**manZ (PTS system mannose-specific EIID component) in Escherichia coli**

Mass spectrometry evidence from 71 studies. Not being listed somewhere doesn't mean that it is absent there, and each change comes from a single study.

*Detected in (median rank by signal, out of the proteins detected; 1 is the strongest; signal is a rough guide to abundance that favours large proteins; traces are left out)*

biofilm | rank 460 of 2100 (2 studies, 240 to 680)
cultured cells (Escherichia coli with Escherichia virus T7) | rank 580 of 2700 (1 study)
cultured cells | rank 550 of 1700 (57 studies, middle half 390 to 660)
bdelloplasts (Escherichia coli with Bdellovibrio bacteriovorus) | rank 370 of 670 (1 study)
cultured cells (Escherichia coli with Escherichia phage hildybeyeler) | rank 710 of 2400 (1 study)
cultured cells (Escherichia coli with Eggerthella lenta) | rank 570 of 1300 (1 study)
cultured cells (Escherichia coli with Piromyces finnis) | rank 660 of 1600 (1 study)
SNU-C5 cells (Homo sapiens with Escherichia coli) | rank 5300 of 9100 (1 study)

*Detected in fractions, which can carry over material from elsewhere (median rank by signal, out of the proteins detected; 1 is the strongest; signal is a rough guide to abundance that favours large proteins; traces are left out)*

cultured cells, membrane vesicles, gradient fraction 4 | rank 81 of 2000 (1 study)
cultured cells, membrane vesicles, gradient fraction 3 | rank 85 of 1600 (1 study)
cultured cells, membrane vesicles, gradient fraction 5 | rank 100 of 2000 (1 study)
cultured cells, membrane vesicles, gradient fraction 6 | rank 130 of 2000 (1 study)
cultured cells, membrane vesicles, gradient fraction 2 | rank 87 of 760 (1 study)
cultured cells, Tris/Triton X-100-soluble fraction | rank 92 of 820 (1 study)
cultured cells, membranes | rank 130 of 1600 (2 studies, 98 to 160)
cultured cells, membrane vesicles, gradient fraction 7 | rank 180 of 2000 (1 study)
cultured cells, outer membrane | rank 83 of 400 (1 study)
cultured cells, membrane vesicles, gradient fraction 11 | rank 210 of 1900 (1 study)
cultured cells, membrane vesicles, gradient fraction 8 | rank 320 of 2000 (1 study)
cultured cells, insoluble fraction | rank 330 of 2000 (2 studies, 130 to 520)
cultured cells, 40S particles | rank 270 of 1000 (1 study)
cultured cells, protein aggregates | rank 570 of 2400 (1 study)

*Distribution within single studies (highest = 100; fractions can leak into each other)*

fractions of cultured cells: membrane vesicles, gradient fraction 4 100, membrane vesicles, gradient fraction 3 91, membrane vesicles, gradient fraction 5 78, membrane vesicles, gradient fraction 2 66, down to membrane vesicles 31
fractions of cultured cells: Tris/Triton X-100-soluble fraction 100, Tris/SDS-soluble fraction 24

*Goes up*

pta mutant vs wild type — Escherichia coli cells — 2.2× (n=3)
editing-deficient IleRS vs wild-type IleRS, both with clpB deletion and norvaline added — Escherichia coli K-12 cells — 2.1× (n=4)
periplasmic hGH production (OmpA signal peptide) vs empty vector — Escherichia coli W3110 Δrha cells carrying a rhamnose-inducible expression vector, grown in LB — 2.5× (n=3)
early stationary phase vs exponential phase — Escherichia coli K-12 DH5α cells grown in M9LB medium — 1.6× (n=3)
K4M* strain vs K4e parental strain, during mevalonate production — engineered formatotrophic Escherichia coli K4 strains carrying the mevalonate pathway plasmid — 1.6× (n=4)
evolved K4Me1 vs K4e parental strain, during mevalonate production — engineered formatotrophic Escherichia coli K4 strains carrying the mevalonate pathway plasmid — 2.5× (n=4)
evolved K4Me1 vs K4e parental strain — engineered formatotrophic Escherichia coli K4 strains — 1.9× (n=3)
evolved K4Me2 vs K4e parental strain — engineered formatotrophic Escherichia coli K4 strains — 2× (n=3)
EPEC-0 infection (2 h) vs uninfected — human SNU-C5 colorectal cancer cells — 6.6× (n=2)
EPEC-1 infection (2 h) vs uninfected — human SNU-C5 colorectal cancer cells — 32× (n=2)
EPEC-2 infection (2 h) vs uninfected — human SNU-C5 colorectal cancer cells — 25× (n=2)
EPEC-1 TirAA infection (2 h) vs uninfected — human SNU-C5 colorectal cancer cells — 37× (n=2)

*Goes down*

dnaKJ deletion vs wild type — Escherichia coli MG1655 cells grown in LB — 6.1× (n=2)
dnaKJ and lon deletion vs wild type — Escherichia coli MG1655 cells grown in LB — 8× (n=2)
fur deletion vs wild type, anaerobic growth — uropathogenic Escherichia coli CFT073 cells grown in MOPS glucose minimal medium — 1.8× (n=3)
ryhB deletion vs wild type, anaerobic growth — uropathogenic Escherichia coli CFT073 cells grown in MOPS glucose minimal medium — 11× (n=3)
fur ryhB double deletion vs wild type, anaerobic growth — uropathogenic Escherichia coli CFT073 cells grown in MOPS glucose minimal medium — 11× (n=3)
aerobic vs anaerobic growth, wild type — uropathogenic Escherichia coli CFT073 cells grown in MOPS glucose minimal medium — 1.8× (n=3)
aerobic vs anaerobic growth, wild type — Escherichia coli K-12 MG1655 cells grown in MOPS glucose minimal medium — 4.3× (n=3)
90 min outgrowth vs stationary phase (0 min) — Escherichia coli K-12 cells growing in LB — 4.8× (n=2)
miaA deletion vs wild type — extraintestinal pathogenic Escherichia coli strain UTI89 grown in LB to mid-log phase — 1.8× (n=3)
exponential phase vs lag phase — Escherichia coli K-12 DH5α cells grown in M9LB medium — 1.6× (n=3)
hfq deletion vs wild type — Escherichia coli K-12 MG1655 cells grown in Gutnick minimal medium and nitrogen-starved for 24 h — 5.6× (n=3)
reduced CM-AMP1 (sub-lethal) vs untreated — Escherichia coli K-12 cultures — 1.7× (n=5)
nitroxoline-resistant mutant M7 vs wild type — Escherichia coli ATCC 25922 grown to early stationary phase in Mueller-Hinton broth — 1.5× (n=4)
nitroxoline-resistant mutant M10 vs wild type — Escherichia coli ATCC 25922 grown to early stationary phase in Mueller-Hinton broth — 3.5× (n=4)
lon E240K suppressor vs rnpA49 parent, both at 40 C — Escherichia coli K-12 MG1655 cultures — 2.1× (n=2)
5x rnpA49 amplification vs rnpA49 parent, both at 40 C — Escherichia coli K-12 MG1655 cultures — 2× (n=2)
0.95 mM glyphosate from start (chronic) vs vehicle control — Escherichia coli K-12 MG1655 cultures in minimal medium — 1.6× (n=3)
0.95 mM glyphosate added at 4 h (acute) vs vehicle control — Escherichia coli K-12 MG1655 cultures in minimal medium — 1.7× (n=3)
corramycin (0.125x MIC) vs DMSO — Escherichia coli ATCC 25922 cells grown in LB to early stationary phase — 1.7× (n=4)
glucose plus casamino acids vs glucose only, wild type — Escherichia coli BW25113 cells grown in M9 minimal medium — 1.9× (n=3)
glucose plus casamino acids vs glucose only, argR deletion — Escherichia coli BW25113 cells grown in M9 minimal medium — 1.6× (n=3)
strain LY177 vs strain BW25113, both in glucose — Escherichia coli cells grown in M9 minimal medium — 1.9× (n=3)
Resc4 expression vs natural metC expression — soluble fraction of E. coli delta metC cells grown in minimal medium to stationary phase — 3.5× (n=3)

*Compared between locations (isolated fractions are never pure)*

Tris/Triton X-100-soluble fraction vs Tris-soluble fraction — Escherichia coli K-12 MG1655 cells grown in LB to early stationary phase — quantified only in Triton-soluble (n=3)
Tris/SDS-soluble fraction vs Tris-soluble fraction — Escherichia coli K-12 MG1655 cells grown in LB to early stationary phase — quantified only in SDS-soluble (n=3)